## Homo sapiens Glutathione reductase (HEL-75)

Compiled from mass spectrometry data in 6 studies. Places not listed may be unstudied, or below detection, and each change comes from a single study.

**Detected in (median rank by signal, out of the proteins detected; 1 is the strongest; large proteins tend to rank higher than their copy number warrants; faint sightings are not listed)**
- craniopharyngioma — rank 470 of 5300 (1 study)
- liver microtissues — rank 400 of 1300 (1 study)
- coronary artery smooth muscle cells — rank 1000 of 3600 (2 studies, 840 to 1200)
- T2 cells — rank 1500 of 4700 (1 study)
- hTERT-BJ-5ta fibroblasts — rank 1600 of 2300 (1 study)